Probable metal-transporting P-type ATPase (PA3690), Pseudomonas aeruginosa

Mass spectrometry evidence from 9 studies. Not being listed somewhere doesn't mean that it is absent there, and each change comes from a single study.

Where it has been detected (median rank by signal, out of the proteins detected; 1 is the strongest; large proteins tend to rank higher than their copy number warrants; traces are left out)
- cultured cells (Pseudomonas aeruginosa with Pseudomonas phage WCHPA-P1) [no. 1300 of 3400 (1 study)]
- cultured cells [no. 1300 of 3300 (7 studies, 590 to 1900)]
- cultured cells (Pseudomonas aeruginosa with Pseudomonas phage phiKZ) [no. 1700 of 3300 (1 study)]

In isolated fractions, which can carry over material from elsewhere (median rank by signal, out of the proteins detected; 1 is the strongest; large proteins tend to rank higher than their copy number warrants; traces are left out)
- cultured cells, extracellular vesicles [no. 250 of 1200 (1 study)]

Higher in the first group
- hydrogen peroxide (2 h) vs untreated 2 h control [Pseudomonas aeruginosa clinical isolate LESB58 grown in cation-adjusted Mueller-Hinton broth]: 1.6-fold (n=4)
- aztreonam (4 h) vs untreated 4 h control [Pseudomonas aeruginosa clinical isolate LESB58 grown in cation-adjusted Mueller-Hinton broth]: 1.8-fold (n=4)
- carbenicillin (4 h) vs untreated 4 h control [Pseudomonas aeruginosa clinical isolate LESB58 grown in cation-adjusted Mueller-Hinton broth]: 3.3-fold (n=4)
- piperacillin (4 h) vs untreated 4 h control [Pseudomonas aeruginosa clinical isolate LESB58 grown in cation-adjusted Mueller-Hinton broth]: 1.5-fold (n=4)